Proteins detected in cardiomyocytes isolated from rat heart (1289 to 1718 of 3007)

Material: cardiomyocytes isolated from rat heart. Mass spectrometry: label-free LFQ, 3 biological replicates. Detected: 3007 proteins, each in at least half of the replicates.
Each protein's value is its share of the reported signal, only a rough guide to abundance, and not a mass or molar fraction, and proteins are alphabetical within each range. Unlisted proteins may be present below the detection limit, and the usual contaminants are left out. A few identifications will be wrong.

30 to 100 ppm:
A0A0G2JYD3; A0A0G2K3V4; Alanyl-tRNA editing protein Aarsd1 (Aarsd1) [Q5XI97]; ATP-binding cassette sub-family F member 1 (Abcf1) [Q6MG08]; ATP-binding cassette sub-family F member 3 (Abcf3) [Q66H39]; Abl interactor 1 (Abi1) [Q9QZM5]; Golgi resident protein GCP60 (Acbd3) [Q7TNY6]; Cytosolic acyl coenzyme A thioester hydrolase (Acot7) [Q64559]; Peroxisomal acyl-coenzyme A oxidase 1 (Acox1) [P07872].
Lysosomal acid phosphatase (Acp2) [P20611]; Acid phosphatase 6, lysophosphatidic (Acp6) [Q4FZU0]; Fatty acid CoA ligase Acsl3 (Acsl3) [Q63151]; Propionate--CoA ligase (Acss2) [G3V9U0]; Actinin alpha 2 (Actn2) [D3ZCV0]; Actin-related protein 10 (Actr10) [Q5M9F7]; Aminoacylase-1A (Acy1a) [Q6AYS7]; Alpha-adducin (Add1) [Q63028]; ADP-dependent glucokinase (Adpgk) [G3V784].
Proteasomal ubiquitin receptor ADRM1 (Adrm1) [Q9JMB5]; Acylglycerol kinase, mitochondrial (Agk) [D3Z9L0]; Alkyldihydroxyacetonephosphate synthase, peroxisomal (Agps) [Q9EQR2]; AH receptor-interacting protein (Aip) [Q5FWY5]; Aflatoxin B1 aldehyde reductase member 2 (Akr7a2) [Q8CG45]; RAC-alpha serine/threonine-protein kinase (Akt1) [P47196]; Delta-1-pyrroline-5-carboxylate dehydrogenase, mitochondrial (Aldh4a1) [P0C2X9]; Fructose-bisphosphate aldolase C (Aldoc) [P09117]; Ankyrin repeat domain-containing protein 1 (Ankrd1) [Q8R560].
AP-3 complex subunit beta (Ap3b1) [D3ZIF5]; Amyloid-beta precursor protein (App) [P08592]; Adaptor protein, phosphotyrosine interacting with PH domain and leucine zipper 1 (Appl1) [D3ZWA8]; Arf-GAP with Rho-GAP domain, ANK repeat and PH domain-containing protein 1 (Arap1) [F1LM60]; ADP-ribosylation factor 5 (Arf5) [P84083]; ADP-ribosylation factor GTPase-activating protein 1 (Arfgap1) [Q62848]; ADP-ribosylation factor GTPase-activating protein 2 (Arfgap2) [Q3MID3]; Arfaptin-1 (Arfip1) [Q9JHU5]; Rho GTPase-activating protein 35 (Arhgap35) [P81128].
Rho guanine nucleotide exchange factor 6 (Arhgef6) [Q5XXR3]; Rho guanine nucleotide exchange factor 7 (Arhgef7) [O55043]; ADP-ribosylation factor-like protein 1 (Arl1) [P61212]; Armadillo repeat containing 6 (Armc6) [B2RYL4]; Actin-related protein 2/3 complex subunit 1A (Arpc1a) [Q99PD4]; Actin-related protein 2/3 complex subunit 5 (Arpc5) [Q4KLF8]; ATPase family AAA domain-containing protein 3A (Atad3a) [Q3KRE0]; Copper transport protein ATOX1 (Atox1) [Q9WUC4]; Endoplasmic reticulum transmembrane helix translocase (Atp13a1) [G3V7I3].
Sodium/potassium-transporting ATPase subunit alpha-3 (Atp1a3/Atp1a2) [P06687]; Plasma membrane calcium-transporting ATPase 1 (Atp2b1) [P11505]; V-type proton ATPase 116 kDa subunit a 1 (Atp6v0a1) [P25286]; V-type proton ATPase subunit (Atp6v0d1) [Q5M7T6]; Barrier-to-autointegration factor (Banf1) [Q9R1T1]; Bcap31 [Q6AY58]; Breast cancer anti-estrogen resistance protein 1 (Bcar1) [Q63767]; Branched-chain-amino-acid aminotransferase, cytosolic (Bcat1) [P54690]; Bcs1l [Q5XIM0].
Bicaudal D homolog 2 (Drosophila), isoform CRA_a (Bicd2) [Q712J3]; Myc box-dependent-interacting protein 1 (Bin1) [O08839]; Baculoviral IAP repeat-containing 6 (Birc6) [F1LY70]; BUB3 mitotic checkpoint protein (Bub3) [Q4FZS2]; eIF5-mimic protein 1 (Bzw2) [Q9WTT7]; Similar to human chromosome 1 open reading frame 198 (C19h1orf198) [D3ZY47]; Calcium binding protein 39 (Cab39) [A0A0G2JZH0]; Coiled-coil domain containing 6 (Ccdc6) [D4AEK9]; CD151 antigen (Cd151) [Q9QZA6].
Cd99 protein (Cd99) [B4F7A5]; Serine/threonine-protein kinase MRCK beta (Cdc42bpb) [Q7TT49]; Centrosomal protein of 170 kDa (Cep170) [D3ZET9]; Coiled-coil-helix-coiled-coil-helix domain containing 3 (Chchd3) [D3ZUX5]; Chromodomain-helicase-DNA-binding protein 4 (Chd4) [E9PU01]; Charged multivesicular body protein 4B (Chmp4b) [M0RCH6]; Cytosolic iron-sulfur assembly component 2B (Ciao2b) [D3Z8Q7]; Enthoprotin (Clint1) [Q6DGF2]; Clptm1 [B2RYF6].
ATP-dependent clpX-like chaperone, mitochondrial (Clpx) [Q5U2U0]; Clathrin light chain A (Clta) [P08081]; CCR4-NOT transcription complex, subunit 1 (Cnot1) [G3V7M0]; Collagen type XVIII alpha 1 chain (Col18a1) [F1LR02]; Collagen type IV alpha 1 chain (Col4a1) [F1MA59]; Collagen type VI alpha 2 chain (Col6a2) [F1LNH3]; COMM domain-containing protein 3 (Commd3) [Q6P9U3]; Catechol-O-methyltransferase domain containing 1 (Comtd1) [D3ZM21]; Coatomer subunit gamma-2 (Copg2) [D4ABY2].
COP9 signalosome subunit 7A (Cops7a) [G3V8Z9]; Coatomer subunit zeta (Copz2) [D4ADP9]; Copine-1 (Cpne1) [D4A1R8]; Copine 3 (Cpne3) [D3ZLA3]; Cleavage and polyadenylation specificity factor subunit 6 (Cpsf6) [D3ZPL1]; Carnitine O-palmitoyltransferase 1, liver isoform (Cpt1a) [P32198]; Cartilage associated protein (Crtap) [A0A096MK61]; Quinone oxidoreductase (Cryz) [Q6AYT0]; Cullin-4A (Cul4a) [B2RYJ3].
Cullin-5 (Cul5) [Q9JJ31]; Cullin-7 (Cul7) [D3ZEF4]; Cytochrome b5 (Cyb5a) [P00173]; NADH-cytochrome b5 reductase 1 (Cyb5r1) [Q5EB81]; Disabled homolog 2 (Dab2) [O88797]; Dystroglycan 1 (Dag1) [F1M8K0]; Dihydrolipoamide acetyltransferase component of pyruvate dehydrogenase complex (Dbt) [B2GV15]; Dephospho-CoA kinase domain-containing protein (Dcakd) [Q6AY55]; Aromatic-L-amino-acid decarboxylase (Ddc) [P14173].
RNA helicase (Ddx17) [E9PT29]; DnaJ homolog subfamily C member 3 (Dnajc3) [Q9R0T3]; Dolichol-phosphate mannosyltransferase subunit 1 (Dpm1) [D4A8N1]; Developmentally-regulated GTP-binding protein 1 (Drg1) [Q5I0F0]; Dystonin (Dst) [D3ZC56]; Dynein light chain 1, cytoplasmic (Dynll1) [P63170]; Eef1e1 [B2RYN3]; Elongation factor-like GTPase 1 (Efl1) [D3ZXJ5]; EH domain binding protein 1-like 1 (Ehbp1l1) [A0A0G2K6R8].
EH domain-containing protein 2 (Ehd2) [Q4V8H8]; Translation initiation factor eIF2B subunit epsilon (Eif2b5) [Q64350]; Eukaryotic translation initiation factor 3 subunit K (Eif3k) [A0A0G2JU77]; Eukaryotic initiation factor 4A-II (Eif4a2) [Q5RKI1]; Eukaryotic translation initiation factor 4E (Eif4e) [P63074]; Elongator complex protein 3 (Elp3) [D4ACM1]; ER membrane protein complex subunit 2 (Emc2) [B0BNG0]; Echinoderm microtubule-associated protein-like 2 (Eml2) [Q6P6T4]; Endoglin (Eng) [M0RA19].
Beta-enolase (Eno3) [P15429]; Ectonucleotide pyrophosphatase/phosphodiesterase family member 3 (Enpp3) [P97675]; Erythrocyte membrane protein band 4.1-like 3 (Epb41l3) [A3E0T0]; EPM2A interacting protein 1 (Epm2aip1) [F1M471]; Endoplasmic reticulum-Golgi intermediate compartment protein (Ergic1) [F1LU48]; RNA-binding protein EWS (Ewsr1) [A0A0G2K850]; Acyl-CoA (8-3)-desaturase (Fads1) [Q920R3]; Acyl-CoA 6-desaturase (Fads2) [Q9Z122]; Fatty acid desaturase 3 (Fads3) [Q8K1P9].
FAS-associated factor 2 (Faf2) [Q5BK32]; Flap endonuclease 1 (Fen1) [Q5XIP6]; Flad1 [D4A4P4]; Fibronectin type III domain containing 3B (Fndc3b) [D4A0W7]; Tissue alpha-L-fucosidase (Fuca1) [P17164]; UDP-glucose 4-epimerase (Gale) [P18645]; Glucosylceramidase (Gba) [B2RYC9]; Sad1 and UNC84 domain containing 1 (Get4) [F1LXF5]; Glyoxalase domain containing 5 (Glod5) [D3Z9B0].
Glutaredoxin-related protein 5, mitochondrial (Glrx5) [D4ADD7]; Mannose-1-phosphate guanylyltransferase regulatory subunit alpha (Gmppa) [Q5XIC1]; Gmppb [D4A746]; Guanine nucleotide-binding protein G(o) subunit alpha (Gnao1) [P59215]; Guanine nucleotide-binding protein G(s) subunit alpha isoforms short (Gnas) [P63095]; Golgin A3 (Golga3) [D3ZLD5]; Golgin subfamily A member 4 (Golga4) [Q5U4E6]; Golgin B1 (Golgb1) [G3V6A8]; Golgi reassembly-stacking protein 2 (Gorasp2) [Q9R064].
Glypican-1 (Gpc1) [P35053]; Glypican 4 (Gpc4) [Q642B0]; Glycerol-3-phosphate dehydrogenase (Gpd1l) [D3ZAP9]; Glycerol-3-phosphate dehydrogenase, mitochondrial (Gpd2) [P35571]; COP9 signalosome complex subunit 1 (Gps1) [P97834]; Glutathione peroxidase (Gpx8) [D3ZPW7]; Growth factor receptor-bound protein 10 (Grb10) [P0CE43]; Glutathione reductase (Gsr) [P70619]; Glutathione S-transferase alpha-3 (Gsta3) [P04904].
Histone H4 (H4c2) [P62804]; HBS1-like protein (Hbs1l) [Q6AXM7]; Protein deacetylase HDAC6 (Hdac6) [A0A0G2QC41]; E3 ubiquitin-protein ligase (Hectd1) [D3ZLS5]; 3-hydroxyisobutyryl-CoA hydrolase, mitochondrial (Hibch) [Q5XIE6]; High mobility group protein B2 (Hmgb2) [P52925]; Hydroxymethylglutaryl-CoA lyase, mitochondrial (Hmgcl) [P97519]; Heterogeneous nuclear ribonucleoprotein A3 (Hnrnpa3) [Q6URK4]; Heterogeneous nuclear ribonucleoprotein H (Hnrnph1) [Q8VHV7].
Heterogeneous nuclear ribonucleoprotein L-like (Hnrnpll) [D4A3E1]; Hippocalcin-like protein 1 (Hpcal1/Hpca) [P62749]; Very-long-chain 3-oxoacyl-CoA reductase (Hsd17b12) [Q6P7R8]; Heat shock protein beta-3 (Hspb3) [Q9QZ58]; Hsp70-binding protein 1 (Hspbp1) [Q6IMX7]; Hydroxypyruvate isomerase (Hyi) [F1LZJ4]; Ifnl3 [A0A0G2JWM7]; Inhibitor of nuclear factor kappa-B kinase-interacting protein (Ikbip) [Q5EAJ6]; Inverted formin-2 (Inf2) [E9PT22].
Probable E3 ubiquitin-protein ligase IRF2BPL (Irf2bpl) [Q5EIC4]; Integrin alpha-1 (Itga1) [P18614]; Tyrosine-protein kinase (Jak1) [G3V9W2]; KH domain-containing, RNA-binding, signal transduction-associated protein 1 (Khdrbs1) [Q91V33]; Kelch-like protein 31 (Klhl31) [D3ZLT6]; Importin subunit alpha (Kpna4) [Q56R17]; Importin subunit alpha (Kpna6) [A0A0G2JZS1]; Laminin subunit alpha-4 (Lama4) [F1LTF8]; Ragulator complex protein LAMTOR1 (Lamtor1) [Q6P791].
Ragulator complex protein LAMTOR3 (Lamtor3) [Q5U204]; Lymphocyte cytosolic protein 1 (Lcp1) [Q5XI38]; LIM and senescent cell antigen-like-containing domain protein (Lims1) [C0KUC6]; Alpha-2-macroglobulin receptor-associated protein (Lrpap1) [Q99068]; E3 ubiquitin-protein ligase listerin (Ltn1) [F1M9Q3]; RNA-binding protein Luc7-like (Luc7l2) [B2RYP6]; Acyl-protein thioesterase 2 (Lypla2) [Q9QYL8]; Alpha-mannosidase 2C1 (Man2c1) [P21139]; Microtubule-associated protein 1 light chain 3 beta (Map1lc3b) [Q62625].
Microtubule-associated protein 1S (Map1s) [P0C5W1]; Dual specificity mitogen-activated protein kinase kinase 2 (Map2k2) [P36506]; Dual specificity mitogen-activated protein kinase kinase 4 (Map2k4) [F1LP57]; MAP7 domain containing 1 (Map7d1) [D4A644]; Mitogen-activated protein kinase 14 (Mapk14) [P70618]; Mapkapk2 [F1M9C0]; Methionine adenosyltransferase 2 subunit beta (Mat2b) [Q5U2R0]; Methylmalonyl CoA epimerase (Mcee) [D4A197]; Multiple coagulation factor deficiency protein 2 homolog (Mcfd2) [Q8K5B3].
DNA helicase (Mcm2) [D3ZP96]; DNA helicase (Mcm3) [D3ZFP4]; DNA replication licensing factor MCM4 (Mcm4) [G3V681]; DNA helicase (Mcm6) [A9CMB8]; Calcium uniporter protein (Mcu) [A0A0G2K059]; Protein MEMO1 (Memo1) [Q4QQR9]; LRP chaperone MESD (Mesd) [Q5U2R7]; Multiple inositol polyphosphate phosphatase 1 (Minpp1) [O35217]; Muscular LMNA-interacting protein (Mlip) [A0A096MK47].
MMS19 nucleotide excision repair protein (Mms19) [M0R6T4]; MOB kinase activator 1A (Mob1a) [Q3T1J9]; Mannosyl-oligosaccharide glucosidase (Mogs) [O88941]; Protein MON2 homolog (Mon2) [D3ZCG3]; Mitochondrial pyruvate carrier 1 (Mpc1) [P63031]; Mannose-6-phosphate isomerase (Mpi) [Q68FX1]; Large ribosomal subunit protein bL17m (Mrpl17) [Q6PDW6]; Mitochondrial ribosomal protein S30 (Mrps30) [D4A833]; SplA/ryanodine receptor domain and SOCS box containing 3 (Mrps34) [D4ABM5].
Mitochondrial ribosomal protein S35 (Mrps35) [D4A9Z6]; Mrps9 [B0BN68]; NADH-ubiquinone oxidoreductase chain 4 (Mt-nd4) [P05508]; NADH-ubiquinone oxidoreductase chain 5 (Mt-nd5) [P11661]; Protein LYRIC (Mtdh) [Q9Z1W6]; Mitochondrial fission regulator 1-like (Mtfr1l) [Q5XII9]; methenyltetrahydrofolate cyclohydrolase (Mthfd2) [D4A1Y5]; Metaxin 2 (Mtx2) [Q5U1Z9]; Mycbp [D4A7F2].
MYG1 exonuclease (Myg1) [Q641W2]; Myosin heavy chain 14 (Myh14) [F1LNF0]; Myosin light chain 7 (Myl7) [F1M7K3]; N-alpha-acetyltransferase 25, NatB auxiliary subunit (Naa25) [Q6QI44]; N-alpha-acetyltransferase 50 (Naa50) [D4A5Y6]; NAD(P)H-hydrate epimerase (Naxe) [B0BNM1]; Nuclear distribution protein nudE-like 1 (Ndel1/Nde1) [Q78PB6]; NADH dehydrogenase [ubiquinone] 1 beta subcomplex subunit 7 (Ndufb7) [D3ZLT1]; NADH:ubiquinone oxidoreductase subunit V3 (Ndufv3) [G3V644].
HECT-type E3 ubiquitin transferase (Nedd4l) [F1LRN8]; non-specific serine/threonine protein kinase (Nek9) [A0A0G2K8N9]; Nexilin (Nexn) [Q9Z2J4]; NFU1 iron-sulfur cluster scaffold homolog, mitochondrial (Nfu1) [D3ZA85]; Nidogen 1 (Nid1) [F1LM84]; Nischarin (Nisch) [Q4G017]; Deaminated glutathione amidase (Nit1) [Q7TQ94]; Neurolysin, mitochondrial (Nln) [P42676]; Nuclear receptor-binding protein (Nrbp1) [Q3SWT7].
tRNA (cytosine(34)-C(5))-methyltransferase (Nsun2) [D4A3S8]; 7-methylguanosine phosphate-specific 5'-nucleotidase (Nt5c3b) [Q6AYP7]; Cleavage and polyadenylation specificity factor subunit 5 (Nudt21) [Q4KM65]; Nuclear pore complex protein Nup155 (Nup155) [P37199]; Protein O-GlcNAcase (Oga) [Q8VIJ5]; Osteoclast-stimulating factor 1 (Ostf1) [Q6P686]; Serine/threonine-protein kinase OSR1 (Oxsr1) [D3ZUC9]; Platelet-activating factor acetylhydrolase IB subunit alpha (Pafah1b1) [P63004]; Platelet-activating factor acetylhydrolase IB subunit alpha1 (Pafah1b3) [O35263].
Palladin (Palld) [P0C5E3]; Bifunctional 3'-phosphoadenosine 5'-phosphosulfate synthase 1 (Papss1) [A0A0G2K0L0]; Poly [ADP-ribose] polymerase 1 (Parp1) [P27008]; Parp3 [Q5U2U3]; Polysaccharide biosynthesis domain containing 1 (Pbdc1) [G3V6C3]; Pyruvate carboxylase, mitochondrial (Pc) [P52873]; Protein-L-isoaspartate(D-aspartate) O-methyltransferase (Pcmt1) [P22062]; Procollagen C-endopeptidase enhancer 1 (Pcolce) [O08628]; Pcyox1l protein (Pcyox1l) [B5DEI0].
Choline-phosphate cytidylyltransferase A (Pcyt1a) [P19836]; Ethanolamine-phosphate cytidylyltransferase (Pcyt2) [O88637]; [Pyruvate dehydrogenase (acetyl-transferring)] kinase isozyme 1, mitochondrial (Pdk1) [Q63065]; Pyridoxal-dependent decarboxylase domain-containing protein 1 (Pdxdc1) [G3V6B0]; Peroxisomal biogenesis factor 19 (Pex19) [Q9QYU1]; Phosphoribosylformylglycinamidine synthase (Pfas) [D4AB17]; Prefoldin subunit 1 (Pfdn1) [D3ZX38]; Prefoldin subunit 4 (Pfdn4) [M0R5N4]; Prefoldin subunit 5 (Pfdn5) [B5DFN4].
Phosphoglucomutase 2 (Pgm2) [F7FLB2]; Pleckstrin homology-like domain family B member 1 (Phldb1) [Q63312]; GPI-anchor transamidase component PIGS (Pigs) [Q5XI31]; Phosphatidylinositol transfer protein beta isoform (Pitpnb) [P53812]; Putative phospholipase B-like 2 (Plbd2) [Q4QQW8]; Phosphoinositide phospholipase C (Plcd1) [G3V9D1]; Procollagen-lysine,2-oxoglutarate 5-dioxygenase 1 (Plod1) [Q63321]; Mitochondrial-processing peptidase subunit beta (Pmpcb) [Q03346]; Purine nucleoside phosphorylase (Pnp) [P85973].
Protein O-glucosyltransferase 3 (Poglut3) [Q566E5]; Popeye domain containing 2 (Popdc2) [Q6P722]; inorganic diphosphatase (Ppa2) [D4A830]; Peptidyl-prolyl cis-trans isomerase (Ppic) [Q6AYQ9]; protein-serine/threonine phosphatase (Ppm1b) [A0A0G2K7C6]; Protein phosphatase 1F (Ppm1f) [Q9WVR7]; Protein phosphatase 1G (Ppm1g) [F1LNI5]; Serine/threonine-protein phosphatase 2A 56 kDa regulatory subunit (Ppp2r5d) [F1MAA3]; Protein phosphatase 3 catalytic subunit alpha (Ppp3ca) [P63329].
Serine/threonine-protein phosphatase 4 regulatory subunit 1 (Ppp4r1) [Q8VI02]; Protein phosphatase 4, regulatory subunit 3B (Ppp4r3b) [D3ZCR4]; Serine/threonine-protein phosphatase 5 (Ppp5c) [P53042]; Serine/threonine-protein phosphatase 6 catalytic subunit (Ppp6c) [Q64620]; PRA1 family protein (Praf2) [A0A0G2JTX2]; cAMP-dependent protein kinase type II-alpha regulatory subunit (Prkar2a) [P12368]; cAMP-dependent protein kinase type II-beta regulatory subunit (Prkar2b) [P12369]; Protein kinase C delta type (Prkcd) [P09215]; Interferon-inducible double-stranded RNA-dependent protein kinase activator A (Prkra) [Q4V8C7].
Pre-mRNA-processing-splicing factor 8 (Prpf8) [G3V6H2]; Phosphoribosyl pyrophosphate synthase-associated protein 2 (Prpsap2) [O08618]; Proteasome subunit beta type-7 (Psmb7) [Q9JHW0]; Proteasome activator complex subunit 4 (Psme4) [A0A0G2K9R9]; Phosphoserine phosphatase (Psph) [Q5M819]; Small ribosomal subunit protein mS39 (Ptcd3) [D3ZGM1]; Prostaglandin E synthase 2 (Ptges2) [D4AE56]; Tyrosine-protein phosphatase non-receptor type 23 (Ptpn23) [O88902]; Poly(U)-binding-splicing factor PUF60 (Puf60) [Q9WV25].
Dihydropteridine reductase (Qdpr) [P11348]; KH domain-containing RNA-binding protein QKI (Qki) [Q91XU1]; Rab3 GTPase-activating protein non-catalytic subunit (Rab3gap2) [Q5U1Z0]; small monomeric GTPase (Rab5b) [A1L1J8]; Rab GTPase-binding effector protein 1 (Rabep1) [O35550]; Ras-related protein Ral-A (Rala) [P63322]; Rap1 GTPase-GDP dissociation stimulator 1 (Rap1gds1) [A0A0G2K1D2]; Ras GTPase-activating protein 1 (Rasa1) [P50904]; Retinol-binding protein 1 (Rbp1) [P02696].
Protein RCC2 (Rcc2) [F1LVV4]; RCSD domain containing 1 (Rcsd1) [F1M4V3]; Protein RER1 (Rer1) [Q498C8]; Oligoribonuclease, mitochondrial (Rexo2) [Q5U1X1]; Mitochondrial Rho GTPase (Rhot1) [A1L1L6]; Large ribosomal subunit protein eL32 (Rpl32) [P62912]; Large ribosomal subunit protein eL34 (Rpl34) [P11250]; Large ribosomal subunit protein eL33 (Rpl35a) [P04646]; Large ribosomal subunit protein eL42 (Rpl36a) [P83883].
Small ribosomal subunit protein eS27-like (Rps27l) [P24051]; Ribosomal protein S6 kinase (Rps6ka3) [D3Z8E0]; RAS related 2 (Rras2) [Q5BJU0]; Ribonucleoside-diphosphate reductase (Rrm1) [Q5U2Q5]; RuvB-like helicase (Ruvbl2) [G3V8T5]; Protein S100-A1 (S100a1) [P35467]; Sacsin (Sacs) [D4A1D3]; Secretory carrier-associated membrane protein (Scamp3) [E9PTW1]; Saccharopine dehydrogenase-like oxidoreductase (Sccpdh) [Q6AY30].
N-terminal kinase-like protein (Scyl1) [Q5M9F8]; Syntenin-1 (Sdcbp) [Q9JI92]; Signal peptidase complex catalytic subunit SEC11A (Sec11a) [P42667]; Protein SEC13 homolog (Sec13) [Q5XFW8]; SEC23-interacting protein (Sec23ip) [G3V8Q8]; SEC24 homolog B, COPII coat complex component (Sec24b) [D3ZW15]; Methanethiol oxidase (Selenbp1) [Q8VIF7]; Selenide, water dikinase 1 (Sephs1) [D3ZFY0]; Plasminogen activator inhibitor 1 (Serpine1) [P20961].
Splicing factor 1 (Sf1) [F1LSC3]; Splicing factor 3A subunit 1 (Sf3a1) [D3ZQM0]; Sideroflexin-1 (Sfxn1) [Q63965]; Serine hydroxymethyltransferase (Shmt1) [Q6TXG7]; Solute carrier family 12 member 4 (Slc12a4) [Q63632]; Amino acid transporter (Slc1a4) [Q76GL9]; Neutral amino acid transporter B(0) (Slc1a5) [D3ZJ25]; Tricarboxylate transport protein, mitochondrial (Slc25a1) [P32089]; Sodium-coupled neutral amino acid symporter 2 (Slc38a2) [Q9JHE5].
SNARE-associated protein Snapin (Snapin) [P60192]; Sorting nexin-1 (Snx1) [Q99N27]; Sorting nexin (Snx18) [D3ZZ38]; Sorting nexin-27 (Snx27) [Q8K4V4]; Sorting nexin-5 (Snx5) [B1H267]; Sorting nexin (Snx6) [B5DEY8]; Katanin p60 ATPase-containing subunit A-like 2 (Spata5) [D4A6T1]; SPRY domain-containing protein 4 (Spryd4) [Q4FZT8]; Serine/arginine-rich splicing factor 5 (Srsf5) [Q09167].
Serine/arginine-rich splicing factor 7 (Srsf7) [D4A720]; Signal transducer and activator of transcription (Stat1) [F1M9D6]; Serine/threonine-protein kinase 24 (Stk24) [B0LT89]; Stomatin (Stom) [Q5XI04]; Striatin (Strn) [P70483]; Striatin-3 (Strn3) [P58405]; Dolichyl-diphosphooligosaccharide--protein glycosyltransferase subunit STT3B (Stt3b) [B2RYD7]; E3 ubiquitin-protein ligase CHIP (Stub1) [A6HD62]; Syntaxin-12 (Stx12) [G3V7P1].
Serine/threonine/tyrosine interacting like 2 (Styxl2) [D3ZRM0]; Small ubiquitin-related modifier 2 (Sumo2) [P61959]; FACT complex subunit (Supt16h) [D4A4J0]; TBC1 domain family, member 15 (Tbc1d15) [F7EZ89]; Tubulin-folding cofactor B (Tbcb) [Q1RP74]; Tubulin-specific chaperone D (Tbcd) [F1M1D5]; FAST kinase domain-containing protein 4 (Tbrg4) [Q5M9G9]; Telomerase protein component 1 (Tep1) [O08653]; Talin 2 (Tln2) [D3ZA84].
Transmembrane 9 superfamily member 2 (Tm9sf2) [Q66HG5]; Calcium load-activated calcium channel (Tmco1) [Q5I0H4]; Transmembrane emp24 domain-containing protein 2 (Tmed2) [Q63524]; Transmembrane emp24 domain-containing protein 7 (Tmed7) [D3ZTX0]; Tropomodulin-1 (Tmod1) [P70567]; Thioredoxin-related transmembrane protein 1 (Tmx1) [Q52KJ9]; Thioredoxin-related transmembrane protein 2 (Tmx2) [Q5XIK2]; Protein disulfide-isomerase TMX3 (Tmx3) [M0R402]; Tankyrase 1 binding protein 1 (Tnks1bp1) [D3ZF26].
Transportin 2 (Tnpo2) [D3ZER6]; Toll-interacting protein (Tollip) [A2RUW1]; Mitochondrial import receptor subunit TOM34 (Tomm34) [Q3KRD5]; Mitochondrial import receptor subunit TOM70 (Tomm70) [Q75Q39]; Torsin-1A-interacting protein 1 (Tor1aip1) [Q5PQX1]; Tripeptidyl-peptidase 1 (Tpp1) [Q9EQV6]; E3 ubiquitin/ISG15 ligase TRIM25 (Trim25) [D4A9N5]; E3 ubiquitin-protein ligase TRIM47 (Trim47) [D3ZA22]; tRNA (guanine(26)-N(2))-dimethyltransferase (Trmt1) [A0A140UHW6].
CCA tRNA nucleotidyltransferase 1, mitochondrial (Trnt1) [Q4VBH2]; TSC22 domain family protein 1 (Tsc22d1) [P62501]; Tetraspanin (Tspan6) [B0BN20]; Tetratricopeptide repeat protein 1 (Ttc1) [Q66H09]; Twinfilin-1 (Twf1) [Q5RJR2]; Thioredoxin, mitochondrial (Txn2) [P97615]; Thioredoxin domain-containing protein 12 (Txndc12) [Q498E0]; SUMO-activating enzyme subunit 2 (Uba2) [F1LS72]; Ubiquitin-like modifier-activating enzyme 6 (Uba6) [D4A8H3].
Ubiquitin-associated protein 2 (Ubap2) [A0A0G2JYD1]; Ubiquitin-conjugating enzyme E2 H (Ube2h) [M0R4P9]; SUMO-conjugating enzyme UBC9 (Ube2i) [P63281]; UBX domain-containing protein 1 (Ubxn1) [Q499N6]; Uridine phosphorylase (Upp1) [Q499V1]; Cytochrome b-c1 complex subunit 8 (Uqcrq) [Q7TQ16]; Ubiquitin carboxyl-terminal hydrolase 4 (Usp4) [B2GUZ1]; Ubiquitin carboxyl-terminal hydrolase (Usp47) [F1MAA1]; Ubiquitin carboxyl-terminal hydrolase 7 (Usp7) [Q4VSI4].
Protein VAC14 homolog (Vac14) [Q80W92]; Vbp1 [M0R919]; Very low-density lipoprotein receptor (Vldlr) [P98166]; Vacuolar protein-sorting-associated protein 25 (Vps25) [P0C0A1]; Vacuolar protein sorting-associated protein 26A (Vps26a) [Q6AY86]; VPS35 endosomal protein-sorting factor-like (Vps35l) [Q5XI83]; Vacuolar protein sorting-associated protein 45 (Vps45) [O08700]; Wasf2 [E9PTF9]; WASH complex subunit 2 (Washc2) [Q80X08].
Xin actin-binding repeat containing 1 (Xirp1) [D4ABA9]; Exportin 7 (Xpo7) [A0A0G2JWA3]; Transcriptional coactivator YAP1 (Yap1) [Q2EJA0]; Y-box-binding protein 3 (Ybx3) [Q62764]; Synaptobrevin homolog YKT6 (Ykt6) [Q5EGY4]; Centromere/kinetochore protein zw10 homolog (Zw10) [Q4V8C2]; Zinc finger ZZ-type and EF-hand domain containing 1 (Zzef1) [D3ZG78].